**Proteins in whole-cell extract of Saccharomyces cerevisiae after the post-diauxic shift (Pil1-TAP strain) (1 to 216 of 650)**

Baker's yeast carrying a TAP-tagged version of Pil1, the main structural protein of eisosomes (membrane-associated domains of the yeast plasma membrane), was grown in glucose medium for about 37 hours, past the diauxic shift. At the diauxic shift the cells have used up the glucose and switch from fermentation to respiring the ethanol they produced; the post-diauxic phase that follows is a slow-growing, stress-resistant state. This is the total cell extract that served as the input for affinity purification of Pil1-associated proteins.

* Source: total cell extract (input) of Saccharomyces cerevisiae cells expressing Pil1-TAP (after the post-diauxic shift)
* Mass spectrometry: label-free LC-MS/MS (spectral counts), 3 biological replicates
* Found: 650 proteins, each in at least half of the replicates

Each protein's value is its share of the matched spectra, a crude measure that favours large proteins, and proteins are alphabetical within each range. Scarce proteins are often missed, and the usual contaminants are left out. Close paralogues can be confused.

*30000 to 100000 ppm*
* ENO2 [P00925]

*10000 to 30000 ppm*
* ADH1 [P00330]
* ADH2 [P00331]
* ALD4 [P46367]
* CDC19 [P00549]
* EFT1 [P32324]
* PDC1/THI3 [P06169]
* PGK1 [P00560]
* SSA1 [P10591]
* TDH3 [P00359]
* TEF1 [P02994]
* TPI1 [P00942]

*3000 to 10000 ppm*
* ACH1 [P32316]
* ACO1 [P19414]
* ACS1 [Q01574]
* ACT1 [P60010]
* ADE17 [P38009]
* ADK1 [P07170]
* ALD6 [P54115]
* ATP1 [P07251]
* ATP2 [P00830]
* BMH2 [P34730]
* CDC48 [P25694]
* CIT1 [P00890]
* CPR1 [P14832]
* ENO1 [P00924]
* FAS1 [P07149]
* FAS2 [P19097]
* FBA1 [P14540]
* FBP1 [P09201]
* GDH2 [P33327]
* GLK1 [P17709]
* GND1/GND2 [P38720]
* GPM1 [P00950]
* HSC82 [P15108]
* HSP104 [P31539]
* HSP26 [P15992]
* HSP60 [P19882]
* HXK1 [P04806]
* HXK2 [P04807]
* ICL1 [P28240]
* IDP2/IDP3 [P41939]
* ILV5 [P06168]
* IPP1 [P00817]
* KGD1 [P20967]
* MDH1 [P17505]
* MET6 [P05694]
* MLS1 [P30952]
* PCK1 [P10963]
* PFK1 [P16861]
* PFK2 [P16862]
* PGI1 [P12709]
* PYC1 [P11154]
* RPL3 [P14126]
* RPL5 [P26321]
* RPS15 [Q01855]
* RPS18A/RPS18B [P0CX55]
* RPS3 [P05750]
* RPS4A/RPS4B [P0CX35]
* RPS5 [P26783]
* SHM2 [P37291]
* SSB2 [P40150]
* SSC1/ECM10 [P0CS90]
* SSE1 [P32589]
* TDH1 [P00360]
* TDH2 [P00358]
* TIF1 [P10081]
* TSA1/TSA2 [P34760]
* URA2 [P07259]
* VMA1 [P17255]
* VMA2 [P16140]
* YEF3 [P16521]

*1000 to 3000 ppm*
* AAC1/AAC3/PET9 [P04710]
* AAT2 [P23542]
* ACC1 [Q00955]
* ADE1 [P27616]
* ADE12 [P80210]
* ADE13 [Q05911]
* ADE57 [P07244]
* ADE6 [P38972]
* ADH3 [P07246]
* AGX1 [P43567]
* AHP1 [P38013]
* ALA1 [P40825]
* ANB1/HYP2 [P19211]
* APE2 [P32454]
* ARA1 [P38115]
* ARF1 [P11076]
* ARO4 [P32449]
* ASC1 [P38011]
* ASN2 [P49090]
* ATP3 [P38077]
* CAR2 [P07991]
* CDC60 [P26637]
* CHC1 [P22137]
* CLU1 [Q03690]
* COR1 [P07256]
* CYS3 [P31373]
* CYS4 [P32582]
* DED81 [P38707]
* DPS1 [P04802]
* DUG1 [P43616]
* EFB1 [P32471]
* EGD1 [Q02642]
* EGD2 [P38879]
* ERG10 [P41338]
* ERG20 [P08524]
* FDH1 [Q08911]
* FRD1 [P32614]
* FRS2 [P15625]
* FUM1 [P08417]
* GFA1 [P14742]
* GLT1 [Q12680]
* GPD1 [Q00055]
* GPH1 [P06738]
* GRS1 [P38088]
* GUS1 [P46655]
* HIS4 [P00815]
* HOM6 [P31116]
* HSP12 [P22943]
* IDH1 [P28834]
* IDP1 [P21954]
* ILS1 [P09436]
* IMD2/IMD3 [P38697]
* KAP123 [P40069]
* KRS1 [P15180]
* LAP3 [Q01532]
* LEU4/LEU9 [P06208]
* LPD1 [P09624]
* LSC1 [P53598]
* MDH2 [P22133]
* MMF1 [P40185]
* MRP8 [P35719]
* OYE3/OYE2 [P41816]
* PAB1 [P04147]
* PBI2 [P0CT04]
* PDA1 [P16387]
* PDB1 [P32473]
* PDH1 [Q12428]
* PDI1 [P17967]
* PEP4 [P07267]
* PGM2 [P37012]
* PMA1 [P05030]
* PNC1 [P53184]
* POR1 [P04840]
* PRC1 [P00729]
* PSA1 [P41940]
* PST2 [Q12335]
* QCR2 [P07257]
* RNR2 [P09938]
* RNR4 [P49723]
* RPL10 [P41805]
* RPL12A/RPL12B [P0CX53]
* RPL16B [P26785]
* RPL17A [P05740]
* RPL18A/RPL18B [P0CX49]
* RPL19A/RPL19B [P0CX82]
* RPL1A/RPL1B [P0CX43]
* RPL23A/RPL23B [P0CX41]
* RPL25 [P04456]
* RPL27A/RPL27B [P0C2H6]
* RPL2A/RPL2B [P0CX45]
* RPL31A/RPL31B [P0C2H8]
* RPL36B [O14455]
* RPL4A/RPL4B [P10664]
* RPL6B [P05739]
* RPL7A [P05737]
* RPL8A [P17076]
* RPL9A [P05738]
* RPP0 [P05317]
* RPP2B [P02400]
* RPS0A/RPS0B [P32905]
* RPS12 [P48589]
* RPS13 [P05756]
* RPS14B [P39516]
* RPS16A/RPS16B [P0CX51]
* RPS17A/RPS17B [P02407]
* RPS19A/RPS19B [P07280]
* RPS1B [P23248]
* RPS2 [P25443]
* RPS22A/RPS22B [P0C0W1]
* RPS6A/RPS6B [P0CX37]
* RPS8A/RPS8B [P0CX39]
* RPS9A [O13516]
* SAH1 [P39954]
* SES1 [P07284]
* SGT2 [Q12118]
* SOD1 [P00445]
* SOD2 [P00447]
* SSA2 [P10592]
* SSZ1 [P38788]
* STI1 [P15705]
* STM1 [P39015]
* TAL1 [P15019]
* TEF4 [P36008]
* THR4 [P16120]
* THS1 [P04801]
* TKL1 [P23254]
* TPM1 [P17536]
* TPS1 [Q00764]
* TRX2 [P22803]
* TSL1 [P38427]
* TUF1 [P02992]
* TY1B-H/TY1A-DR4/TY1B-DR5/… [O13535]
* UBA1 [P22515]
* UGP1 [P32861]
* VAS1 [P07806]
* VMA4 [P22203]
* WTM1 [Q12363]
* YDL124W [Q07551]
* YDR341C [Q05506]
* YHB1 [P39676]
* YJL045W/SDH1 [P47052]
* YNK1 [P36010]
* YNL134C [P53912]
* ZEO1 [Q08245]

Glycolytic enzymes and translation elongation factors sit at the top, as expected for a yeast whole-cell extract, but they are joined by the ethanol-oxidising alcohol dehydrogenase ADH2 (ranked above ADH1), by acetyl-CoA synthetase ACS1, by the gluconeogenic enzyme PCK1 and by the glyoxylate-cycle enzymes isocitrate lyase and malate synthase. These are derepressed once glucose runs out, and the prominence of the small heat shock protein HSP26 and the disaggregase HSP104 fits the stress-tolerant post-diauxic state. Values are each protein's share of all spectra in the sample, so they indicate relative prominence rather than absolute amounts.